TRIOBP PH domain-containing protein in Sus scrofa [I3LKF2]

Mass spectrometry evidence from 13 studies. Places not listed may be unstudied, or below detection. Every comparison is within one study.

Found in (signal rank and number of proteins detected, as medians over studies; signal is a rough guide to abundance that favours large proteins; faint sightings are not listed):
- endometrium | #1000 of 5100 (1 study)
- kidney | #1300 of 3300 (1 study)
- left ventricle | #1700 of 5000 (1 study)
- right atrium | #1800 of 5200 (1 study)
- right ventricle | #1800 of 5000 (1 study)
- left atrium | #1800 of 5200 (1 study)
- airway leukocytes | #1400 of 2400 (1 study)
- lung lower lobe | #1700 of 3200 (1 study)
- granulosa cells | #2000 of 4300 (1 study)
- lung upper lobe | #1800 of 2900 (1 study)
- anterior pituitary cells | #2700 of 6400 (1 study)
- lung | #2300 of 4200 (2 studies, 1300 to 3300)
- cecum | #2200 of 3500 (1 study)
- lung | #2600 of 4600 (1 study)
- jejunum | #2200 of 3500 (1 study)
- liver | #3300 of 5600 (1 study)
- pancreatic ductal organoids | #4400 of 8300 (1 study)
- pancreas | #4200 of 6900 (1 study)